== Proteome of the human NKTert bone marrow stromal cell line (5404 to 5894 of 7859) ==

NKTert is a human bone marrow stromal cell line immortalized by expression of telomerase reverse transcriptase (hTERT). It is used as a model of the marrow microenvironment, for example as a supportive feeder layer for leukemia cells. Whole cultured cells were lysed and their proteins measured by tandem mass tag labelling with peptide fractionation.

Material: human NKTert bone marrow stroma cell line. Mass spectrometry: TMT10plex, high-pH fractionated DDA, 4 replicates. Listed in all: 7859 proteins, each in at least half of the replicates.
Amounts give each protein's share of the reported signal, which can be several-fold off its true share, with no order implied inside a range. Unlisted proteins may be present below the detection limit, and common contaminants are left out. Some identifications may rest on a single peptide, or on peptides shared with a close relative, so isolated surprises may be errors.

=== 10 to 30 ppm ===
Selenoprotein H (A0A087WYP2); Mitochondrial potassium channel ATP-binding subunit (ABCB8); ATP-binding cassette sub-family D member 1 (ABCD1); Palmitoyl-protein thioesterase ABHD10, mitochondrial (ABHD10); Protein ABHD15 (ABHD15); Phosphatidylserine lipase ABHD16A (ABHD16A); Adrenocortical dysplasia protein homolog (ACD); Acylphosphatase-2 (ACYP2); Pro-adrenomedullin (ADM); Arf-GAP with GTPase, ANK repeat and PH domain-containing protein 3 (AGAP3); Protein argonaute-3 (AGO3); LIM domain-containing protein ajuba (AJUBA); Aldehyde dehydrogenase, dimeric NADP-preferring (ALDH3A1); Putative bifunctional UDP-N-acetylglucosamine transferase and deubiquitinase ALG13 (ALG13); UDP-N-acetylglucosamine transferase subunit ALG14 (ALG14); Alpha-methylacyl-CoA racemase (AMACR); Ankyrin-3 (ANK3); AP-1 complex-associated regulatory protein (AP1AR); AP-1 complex subunit sigma-2 (AP1S2); AP-5 complex subunit sigma-1 (AP5S1); Amyloid beta A4 precursor protein-binding family B member 1-interacting protein (APBB1IP); Arf-GAP with Rho-GAP domain, ANK repeat and PH domain-containing protein 3 (ARAP3); Rho GTPase-activating protein 24 (ARHGAP24); Rho guanine nucleotide exchange factor 10-like protein (ARHGEF10L).
ADP-ribosylation factor-like protein 6-interacting protein 6 (ARL6IP6); ADP-ribosylation factor-like protein 8A (ARL8A); Beta-arrestin-2 (ARRB2); ATF7-NPFF readthrough (ATF7-NPFF); Autophagy-related protein 101 (ATG101); Ubiquitin-like protein ATG12 (ATG12); Autophagy-related protein 13 (ATG13); Potassium-transporting ATPase alpha chain 2 (ATP12A); Plasma membrane calcium-transporting ATPase 3 (ATP2B3); Calcium-transporting ATPase (ATP2C2); Copper-transporting ATPase 1 (ATP7A); ATR-interacting protein (ATRIP); 5-azacytidine-induced protein 2 (AZI2); Beta-1,3-glucosyltransferase (B3GLCT); Beta-1,4 N-acetylgalactosaminyltransferase 1 (B4GALNT1); Beta-1,4-galactosyltransferase 7 (B4GALT7); Beta-1,4-glucuronyltransferase 1 (B4GAT1); Bromodomain adjacent to zinc finger domain protein 2B (BAZ2B); BET1 homolog (BET1); BET1-like protein (BET1L); Bridge-like lipid transfer protein family member 3A (BLTP3A); Bone morphogenetic protein receptor type-1A (BMPR1A); Serine hydrolase BPHL (BPHL); BRCA1-associated protein (BRAP).
Bromodomain-containing protein 7 (BRD7); Bromodomain-containing protein 9 (BRD9); BRF1 homolog, subunit of RNA polymerase III transcription initiation factor IIIB (S. cerevisiae), isoform CRA_d (BRF1); BTB/POZ domain-containing protein 1 (BTBD1); BTB/POZ domain-containing protein 2 (BTBD2); 18S rRNA (guanine-N(7))-methyltransferase (BUD23); UPF0729 protein C18orf32 (C18orf32); UPF0688 protein C1orf174 (C1orf174); UPF0489 protein C5orf22 (C5orf22); Inflammation and lipid regulator with UBA-like and NBR1-like domains (C6ORF106); UPF0669 protein C6orf120 (C6orf120); Carbonic anhydrase 12 (CA12); Cell adhesion molecule 1 (CADM1); Calcium/calmodulin-dependent protein kinase kinase 2 (CAMKK2); Cerebral cavernous malformations 2 protein (CCM2); G1/S-specific cyclin-D3 (CCND3); Cyclin-T2 (CCNT2); Cyclin-Y-like protein 1 (CCNYL1); Serine-rich coiled-coil domain-containing protein 2 (CCSER2); CD40 antigen (TNF receptor superfamily member 5), isoform CRA_c (CD40); CD58 antigen, (Lymphocyte function-associated antigen 3), isoform CRA_c (CD58); CD99 antigen (CD99); Codanin-1 (CDAN1); M-phase inducer phosphatase 3 (CDC25C).
Cyclin-dependent kinase 11A (CDK11A); Cyclin-dependent kinase 2-associated protein 1 (CDK2AP1); Cyclin-dependent kinase 8 (CDK8); Cyclin-dependent kinase inhibitor 1 (CDKN1A); Cerebellar degeneration-related protein 2 (CDR2); Cerebellar degeneration-related protein 2-like (CDR2L); Centromere protein K (CENPK); Centromere protein M (CENPM); Centromere protein S (CENPS); Centrosomal protein of 128 kDa (CEP128); Centrosome-associated protein 350 (CEP350); Centrosomal protein of 76 kDa (CEP76); Centrosomal protein of 89 kDa (CEP89); Ceramide synthase 5 (CERS5); Chromodomain-helicase-DNA-binding protein 5 (CHD5); Chromatin accessibility complex protein 1 (CHRAC1); Cyclin-dependent kinases regulatory subunit 2 (CKS2); Battenin (CLN3); Circadian locomoter output cycles protein kaput (CLOCK); COX assembly mitochondrial protein 2 homolog (CMC2); Cytochrome c oxidase assembly factor 1 homolog (COA1); Cytochrome c oxidase assembly factor 6 homolog (COA6); Collagen alpha-1(XVI) chain (COL16A1); Collagen alpha-1(VII) chain (COL7A1).
COMM domain-containing protein 7 (COMMD7); COMM domain-containing protein 8 (COMMD8); E3 ubiquitin-protein ligase COP1 (COP1); 2-methoxy-6-polyprenyl-1,4-benzoquinol methylase, mitochondrial (COQ5); Atypical kinase COQ8B, mitochondrial (COQ8B); COX18 protein (COX18); Carboxypeptidase A4 (CPA4); Copine-7 (CPNE7); CREB-regulated transcription coactivator 1 (CRTC1); Cryptochrome-1 (CRY1); Casein kinase I isoform delta (CSNK1D); cTAGE family member 15 (CTAGE15); CTD nuclear envelope phosphatase 1 (CTDNEP1); Cytoplasmic tRNA 2-thiolation protein 2 (CTU2); Protein CutA (CUTA); Ubiquitin carboxyl-terminal hydrolase CYLD (CYLD); Cytochrome P450 4Z1 (CYP4Z1); D-2-hydroxyglutarate dehydrogenase, mitochondrial (D2HGDH); Disabled homolog 2-interacting protein (DAB2IP); DDB1- and CUL4-associated factor 10 (DCAF10); DDB1- and CUL4-associated factor 11 (DCAF11); DDB1- and CUL4-associated factor 5 (DCAF5); Dephospho-CoA kinase domain-containing protein (DCAKD); Serine/threonine-protein kinase DCLK2 (DCLK2).
mRNA-decapping enzyme 1A (DCP1A); DCN1-like protein 4 (DCUN1D4); Triacylglycerol hydrolase DDHD2 (DDHD2); Desumoylating isopeptidase 1 (DESI1); 7-dehydrocholesterol reductase (DHCR7); Dehydrogenase/reductase SDR family member 1 (DHRS1); DnaJ homolog subfamily C member 1 (DNAJC1); Deoxyribonuclease-1-like 1 (DNASE1L1); Dedicator of cytokinesis protein 11 (DOCK11); Protein DOP1B (DOP1B); Dolichol-phosphate mannosyltransferase subunit 3 (DPM3); Dual serine/threonine and tyrosine protein kinase (DSTYK); Dystrobrevin alpha (DTNA); tRNA-uridine aminocarboxypropyltransferase 1 (DTWD1); Cytoplasmic dynein 2 light intermediate chain 1 (DYNC2LI1); Dynein light chain Tctex-type 3 (DYNLT3); Transcription factor E2F4 (E2F4); EEF1A lysine methyltransferase 1 (EEF1AKMT1); Eukaryotic translation initiation factor 1A, X-chromosomal (EIF1AX); Eukaryotic translation initiation factor 2-alpha kinase 1 (EIF2AK1); Elongation factor 1 homolog (S. cerevisiae), isoform CRA_a (ELOF1); Crossover junction endonuclease EME1 (EME1); Mitochondrial enolase superfamily member 1 (ENOSF1); Receptor tyrosine-protein kinase erbB-2 (ERBB2).
DNA excision repair protein ERCC-1 (ERCC1); EVI5-like protein (EVI5L); Exonuclease 3'-5' domain-containing protein 2 (EXD2); Fanconi anemia core complex-associated protein 100 (FAAP100); Glycosaminoglycan xylosylkinase (FAM20B); Prostamide/prostaglandin F synthase (FAM213B); Protein FAM234A (FAM234A); Mitoguardin-1 (FAM73A); Protein FAM76A (FAM76A); FAST kinase domain-containing protein 3, mitochondrial (FASTKD3); RNA 2'-O-methyltransferase FBLL1 (FBLL1); F-box/LRR-repeat protein 4 (FBXL4); F-box/LRR-repeat protein 6 (FBXL6); F-box/LRR-repeat protein 8 (FBXL8); F-box only protein 11 (FBXO11); Fermitin family homolog 1 (FERMT1); FGFR1 oncogene partner 2 (FGFR1OP2); FH1/FH2 domain-containing protein 3 (FHOD3); Peptidyl-prolyl cis-trans isomerase FKBP14 (FKBP14); Forkhead box protein P1 (FOXP1); Frataxin, mitochondrial (FXN); Tyrosine-protein kinase Fyn (FYN); Frizzled-2 (FZD2); 15-oxoprostaglandin 13-reductase (G3V3Y1).
Galactocerebrosidase (GALC); Galactose-1-phosphate uridylyltransferase (GALT); 2-amino-3-ketobutyrate coenzyme A ligase, mitochondrial (GCAT); Gem-associated protein 8 (GEMIN8); GDP-L-fucose synthase (GFUS); Glutathione hydrolase 7 (GGT7); GH3 domain-containing protein (GHDC); Gap junction alpha-1 protein (GJA1); Transcriptional activator GLI3 (GLI3); Golgi-associated plant pathogenesis-related protein 1 (GLIPR2); Ganglioside GM2 activator (GM2A); Glucocorticoid modulatory element-binding protein 1 (GMEB1); Glucocorticoid modulatory element binding protein 2, isoform CRA_a (GMEB2); Guanine nucleotide-binding protein G(i) subunit alpha-1 (GNAI1); Guanine nucleotide-binding protein subunit beta-5 (GNB5); Golgi phosphoprotein 3-like (GOLPH3L); Glycerol-3-phosphate dehydrogenase 1-like protein (GPD1L); PTB domain-containing engulfment adapter protein 1 (GULP1); GDNF-inducible zinc finger protein 1 (GZF1); Histone H3 (H3-3B); Histone H3-7 (H3-7); 40S ribosomal protein S15a (H3BN98); HCLS1-associated protein X-1 (HAX1); Host cell factor 2 (HCFC2).
HIG1 domain family member 2A, mitochondrial (HIGD2A); Protein HIRA (HIRA); Embryonic stem cell-specific 5-hydroxymethylcytosine-binding protein (HMCES); 4-hydroxyphenylpyruvate dioxygenase-like protein (HPDL); Heparanase (HPSE); Interferon-induced helicase C domain-containing protein 1 (IFIH1); Interferon-related developmental regulator 1 (IFRD1); Interferon-related developmental regulator 2 (IFRD2); Intraflagellar transport protein 122 homolog (IFT122); Intraflagellar transport protein 57 homolog (IFT57); Tyrosine-protein kinase receptor (IGF1R); Immunoglobulin superfamily member 8 (IGSF8); DNA helicase INO80 (INO80); Interleukin-1 receptor-associated kinase 1 (IRAK1); Probable E3 ubiquitin-protein ligase IRF2BPL (IRF2BPL); Interferon regulatory factor 3 (IRF3); Iron-sulfur cluster assembly 1 homolog, mitochondrial (ISCA1); Jupiter microtubule associated homolog 2 (JPT2); KAT8 regulatory NSL complex subunit 2 (KANSL2); Histone acetyltransferase KAT6A (KAT6A); Histone acetyltransferase KAT6B (KAT6B); Kelch repeat and BTB domain-containing protein 4 (KBTBD4); Potassium voltage-gated channel subfamily KQT member 5 (KCNQ5); Lysine-specific demethylase 5A (KDM5A).
Lysine-specific demethylase 5C (KDM5C); Bifunctional peptidase and arginyl-hydroxylase JMJD5 (KDM8); Alpha-ketoglutarate dehydrogenase component 4 (KGD4); Kinesin-like protein KIF18A (KIF18A); Kelch domain-containing protein 4 (KLHDC4); Histone-lysine N-methyltransferase 2D (KMT2D); Protein KTI12 homolog (KTI12); Serine/threonine-protein kinase LATS1 (LATS1); tRNA wybutosine-synthesizing protein 4 (LCMT2); Plastin-2 (LCP1); Lutropin-choriogonadotropic hormone receptor (LHCGR); G-protein coupled receptor-associated protein LMBRD2 (LMBRD2); Lysyl oxidase homolog 3 (LOXL3); Lysophospholipid acyltransferase LPCAT4 (LPCAT4); Acyl-CoA:lysophosphatidylglycerol acyltransferase 1 (LPGAT1); Leucine-rich repeat and calponin homology domain-containing protein 2 (LRCH2); Ligand-dependent nuclear receptor-interacting factor 1 (LRIF1); Leucine-rich repeat-containing protein 41 (LRRC41); Leucine-rich repeat-containing protein 7 (LRRC7); U6 snRNA-associated Sm-like protein LSm1 (LSM1); U6 snRNA-associated Sm-like protein LSm5 (LSM5); Latexin (LXN); LYR motif-containing protein 2 (LYRM2); ADP-ribose glycohydrolase MACROD1 (MACROD1).
Macrophage erythroblast attacher (MAEA); Transcription factor MafF (MAFF); Beta-mannosidase (MANBA); Microtubule-associated protein 1 light chain 3 alpha (MAP1LC3A); Mitogen-activated protein kinase kinase kinase kinase (MAP4K2); MAP7 domain-containing protein 2 (MAP7D2); C-Jun-amino-terminal kinase-interacting protein 1 (MAPK8IP1); Target of rapamycin complex 2 subunit MAPKAP1 (MAPKAP1); Microtubule-associated serine/threonine-protein kinase 4 (MAST4); Protein max (MAX); DNA helicase MCM8 (MCM8); Microspherule protein 1 (MCRS1); Maternal embryonic leucine zipper kinase (MELK); Methyltransferase-like protein 6 (METTL6); Lysosomal dipeptide transporter MFSD1 (MFSD1); Major facilitator superfamily domain-containing protein 10 (MFSD10); Molybdate-anion transporter (MFSD5); E3 ubiquitin-protein ligase MGRN1 (MGRN1); Uroporphyrinogen-III synthase (Mgu); MIF4G domain-containing protein (MIF4GD); Myeloid leukemia factor 2 (MLF2); Target of rapamycin complex subunit LST8 (MLST8); Mitochondrial pyruvate carrier 1 (MPC1); MAGUK p55 subfamily member 2 (MPP2).
rRNA methyltransferase 1, mitochondrial (MRM1); Large ribosomal subunit protein uL14m (MRPL14); Large ribosomal subunit protein bL32m (MRPL32); Large ribosomal subunit protein mL51 (MRPL51); Large ribosomal subunit protein mL55 (MRPL55); Small ribosomal subunit protein uS14m (MRPS14); Small ribosomal subunit protein uS3m (MRPS24); E3 ubiquitin-protein ligase MSL2 (MSL2); Metallothionein-1E (MT1E); Mitochondrial amidoxime reducing component 2 (MTARC2); Transcription termination factor 4, mitochondrial (MTERF4); Methionyl-tRNA formyltransferase, mitochondrial (MTFMT); Mitoregulin (MTLN); Myosin light chain 6B (MYL6B); Myosin regulatory light polypeptide 9 (MYL9); Unconventional myosin-Ia (MYO1A); Unconventional myosin-IXa (MYO9A); NAD kinase (NADK); Alpha-N-acetylgalactosaminidase (NAGA); N-acetylglucosamine-1-phosphodiester alpha-N-acetylglucosaminidase (NAGPA); Nuclear prelamin A recognition factor (NARF); Neuron navigator 2 (NAV2); Neurobeachin-like protein 1 (NBEAL1); Nuclear receptor coactivator 4 (NCOA4).
NADH dehydrogenase [ubiquinone] 1 alpha subcomplex subunit 3 (NDUFA3); Arginine-hydroxylase NDUFAF5, mitochondrial (NDUFAF5); NADH dehydrogenase [ubiquinone] 1 subunit C1, mitochondrial (NDUFC1); Serine/threonine-protein kinase Nek4 (NEK4); NFATC2-interacting protein (NFATC2IP); NF-kappa-B inhibitor epsilon (NFKBIE); Nuclear factor related to kappa-B-binding protein (NFRKB); Nuclear transcription factor Y subunit gamma (NFYC); NHS-like protein 1 (NHSL1); Protein NipSnap homolog 1 (NIPSNAP1); Nodal modulator 1 (NOMO1); BOS complex subunit NOMO2 (NOMO2); Nephrocystin-4 (NPHP4); Nuclear exosome regulator NRDE2 (NRDE2); Oxidized purine nucleoside triphosphate hydrolase (NUDT1); Numb-like protein (NUMBL); 2'-5'-oligoadenylate synthase-like protein (OASL); Optic atrophy 3 protein (OPA3); Origin recognition complex subunit 4 (ORC4); Origin recognition complex subunit 6 (ORC6); OTU domain-containing protein 3 (OTUD3); OTU domain-containing protein 5 (OTUD5); P2X purinoceptor 4 (P2RX4); Prolyl 3-hydroxylase 2 (P3H2).
Protein PALS1 (PALS1); Protein-L-isoaspartate O-methyltransferase domain-containing protein 1 (PCMTD1); HCG2044781 (PEDS1-UBE2V1); Peroxisomal membrane protein PEX13 (PEX13); Phosphoglucomutase-like protein 5 (PGM5); Polyhomeotic-like protein 3 (PHC3); PHD finger protein 1 (PHF1); PHD finger protein 20 (PHF20); PHD finger protein 23 (PHF23); PH domain leucine-rich repeat-containing protein phosphatase 1 (PHLPP1); Phosphatidylinositol 4-kinase type 2-beta (PI4K2B); GPI ethanolamine phosphate transferase 3, catalytic subunit (PIGO); Phosphatidylinositol 3-kinase regulatory subunit gamma (PIK3R3); Membrane-associated phosphatidylinositol transfer protein 1 (PITPNM1); Homeobox protein PKNOX1 (PKNOX1); Urokinase plasminogen activator surface receptor (PLAUR); Phosphoinositide phospholipase C (PLCB1); Pleckstrin homology domain-containing family F member 2 (PLEKHF2); Phospholipid scramblase 1 (PLSCR1); POC1 centriolar protein homolog A (POC1A); Polypeptide N-acetylgalactosaminyltransferase (POC1B-GALNT4); DNA polymerase subunit gamma-1 (POLG); DNA-directed RNA polymerase I subunit RPA43 (POLR1F); DNA-directed RNA polymerase III subunit RPC7 (POLR3G).
POU domain protein (POU2F2); Neurabin-2 (PPP1R9B); Proline-rich protein PRCC (PRCC); Serine/threonine-protein kinase D2 (PRKD2); Serine/threonine-protein kinase D3 (PRKD3); Proline-rich protein 12 (PRR12); Phosphoribosyltransferase domain-containing protein 1 (PRTFDC1); Prosaposin (PSAP); Presenilin-1 (PSEN1); Homologous-pairing protein 2 homolog (PSMC3IP); Phosphatidylserine synthase 1 (PTDSS1); Prostaglandin reductase 3 (PTGR3); Peptidyl-tRNA hydrolase 2, mitochondrial (PTRH2); R3H domain-containing protein 2 (R3HDM2); Ras-related protein Rab-11B (RAB11B); Ras-related protein Rab-30 (RAB30); Ras-related protein Rab-3D (RAB3D); Ras-related protein Rab-4B (RAB4B); Retinoic acid-induced protein 1 (RAI1); RNA-binding Raly-like protein (RALYL); RNA guanine-N7 methyltransferase activating subunit (RAMAC); Ran-binding protein 3 (RANBP3); Rap guanine nucleotide exchange factor 2 (RAPGEF2); Ras association (RalGDS/AF-6) and pleckstrin homology domains 1, isoform CRA_b (RAPH1).
RNA-binding protein 33 (RBM33); Transcription factor RelB (RELB); Rhomboid domain-containing protein 2 (RHBDD2); Rho-related BTB domain-containing protein 3 (RHOBTB3); Synembryn-B (RIC8B); E3 ubiquitin-protein ligase RNF113A (RNF113A); E3 ubiquitin-protein ligase RNF146 (RNF146); RNF185; E3 ubiquitin-protein ligase RNF216 (RNF216); E3 ubiquitin-protein ligase NRDP1 (RNF41); Retinitis pigmentosa 9 protein (RP9); Ribose-5-phosphate isomerase (RPIA); 60S ribosomal protein L22-like 1 (RPL22L1); Small ribosomal subunit protein eS27 (RPS27); Ribosomal protein S6 kinase beta-1 (RPS6KB1); Runt-related transcription factor 1 (RUNX1); SAP domain-containing ribonucleoprotein (SARNP); Serologically defined colon cancer antigen 8 (SDCCAG8); Epimerase family protein SDR39U1 (SDR39U1); Signal peptidase complex catalytic subunit SEC11 (SEC11C); SEC14-like protein 2 (SEC14L2); Selenocysteine insertion sequence-binding protein 2-like (SECISBP2L); Semaphorin-4C (SEMA4C); Sentrin-specific protease 6 (SENP6).
Selenoprotein N (SEPN1); Sideroflexin-4 (SFXN4); SH3-containing GRB2-like protein 3-interacting protein 1 (SGIP1); Sialic acid-binding Ig-like lectin 15 (SIGLEC15); Serine/threonine-protein kinase SIK2 (SIK2); Excitatory amino acid transporter 3 (SLC1A1); Mitochondrial dicarboxylate carrier (SLC25A10); Peroxisomal membrane protein PMP34 (SLC25A17); Mitochondrial nicotinamide adenine dinucleotide transporter SLC25A51 (SLC25A51); Zinc transporter ZIP6 (SLC39A6); Choline transporter-like protein 1 (SLC44A1); Protein SMG7 (SMG7); snRNA-activating protein complex subunit 4 (SNAPC4); Beta-synuclein (SNCB); U4/U6.U5 small nuclear ribonucleoprotein 27 kDa protein (SNRNP27); Sorting nexin-13 (SNX13); Sortilin (SORT1); Sp110 nuclear body protein (SP110); Protein spire homolog 1 (SPIRE1); Protein spinster homolog 1 (SPNS1); Signal peptide peptidase-like 2A (SPPL2A); SPRY domain-containing protein 7 (SPRYD7); Serine racemase (SRR); MLN64 N-terminal domain homolog (STARD3NL).
Serine/threonine-protein kinase 26 (STK26); Striatin-interacting protein 2 (STRIP2); Steryl-sulfatase (STS); Suppressor of fused homolog (SUFU); Rho GTPase-activating protein SYDE1 (SYDE1); Synaptotagmin-4 (SYT4); KICSTOR complex protein SZT2 (SZT2); Transcription initiation factor TFIID subunit 12 (TAF12); TAF6-like RNA polymerase II p300/CBP-associated factor-associated factor 65 kDa subunit 6L (TAF6L); Transcription initiation factor TFIID subunit 9 (TAF9); TBC1 domain family member 22A (TBC1D22A); TBC1 domain family member 9 (TBC1D9); F-box-like/WD repeat-containing protein TBL1X (TBL1X); TATA box-binding protein-like 1 (TBPL1); TRPM8 channel-associated factor 1 (TCAF1); Transcription factor 12 (TCF12); Telomeric repeat-binding factor 2 (TERF2); Alpha-globin transcription factor CP2 (TFCP2); Thy-1 membrane glycoprotein (THY1); Transducin-like enhancer protein 3 (TLE3); Protein TMED8 (TMED8); Protein kish-B (TMEM167B); Membralin (TMEM259); Transmembrane protein 38B, isoform CRA_b (TMEM38B).
Transmembrane protein 97 (TMEM97); Transmembrane protein 9B (TMEM9B); Thioredoxin-related transmembrane protein 4 (TMX4); Tumor necrosis factor alpha-induced protein 3 (TNFAIP3); Tumor necrosis factor receptor superfamily member 10D (TNFRSF10D); E3 ubiquitin-protein ligase TRAF7 (TRAF7); Trafficking protein particle complex subunit 9 (TRAPPC9); Three prime repair exonuclease 1 (TREX1); E3 ubiquitin-protein ligase TRIM11 (TRIM11); Transcription intermediary factor 1-alpha (TRIM24); Triple QxxK/R motif-containing protein (TRIQK); tRNA (adenine(58)-N(1))-methyltransferase, mitochondrial (TRMT61B); Pseudouridylate synthase TRUB2, mitochondrial (TRUB2); TSC22 domain family protein 4 (TSC22D4); Teashirt homolog 3 (TSHZ3); Tetraspanin-3 (TSPAN3); Transcription termination factor 1 (TTF1); Alpha-tocopherol transfer protein-like (TTPAL); Tubulin alpha-1C chain (TUBA1C); Twisted gastrulation protein homolog 1 (TWSG1); tRNA wybutosine-synthesizing protein 5 (TYW5); Polyubiquitin-B (UBB); Ubiquitin-conjugating enzyme E2 J1 (UBE2J1); Ubiquilin-4 (UBQLN4).
UBX domain-containing protein 8 (UBXN8); Ubiquitin carboxyl-terminal hydrolase 27 (USP27X); Ubiquitin carboxyl-terminal hydrolase 46 (USP46); Vesicle-associated membrane protein 4 (VAMP4); Vitamin D3 receptor (VDR); Spermatogenesis-defective protein 39 homolog (VIPAS39); Intermembrane lipid transfer protein VPS13D (VPS13D); Vacuolar protein-sorting-associated protein 25 (VPS25); Vacuolar protein sorting-associated protein 54 (VPS54); WW domain-binding protein 4 (WBP4); WD repeat and coiled-coil-containing protein (WDCP); WD repeat and FYVE domain-containing protein 2 (WDFY2); WD repeat-containing protein 19 (WDR19); GATOR2 complex protein WDR24 (WDR24); WD repeat-containing protein 37 (WDR37); WD repeat domain phosphoinositide-interacting protein 4 (WDR45); WD repeat, SAM and U-box domain-containing protein 1 (WDSUB1); Protein N-terminal glutamine amidohydrolase (WDYHV1); Solute carrier family 53 member 1 (XPR1); Protein YIF1B (YIF1B); Protein YIPF5 (YIPF5); Ubiquitin thioesterase OTU1 (YOD1); Protein yippee-like 5 (YPEL5); Zinc finger and BTB domain-containing protein 4 (ZBTB4).
Zinc finger C2HC domain-containing protein 1A (ZC2HC1A); rRNA N(6)-adenosine-methyltransferase ZCCHC4 (ZCCHC4); Zinc finger X-chromosomal protein (ZFX); Zinc finger protein with KRAB and SCAN domains 1 (ZKSCAN1); Zinc finger MIZ domain-containing protein 1 (ZMIZ1); Zinc finger MYM-type protein 1 (ZMYM1); Zinc finger protein OZF (ZNF146); Zinc finger protein 24 (ZNF24); Zinc finger protein 263 (ZNF263); Zinc finger protein 407 (ZNF407); Zinc finger protein 592 (ZNF592).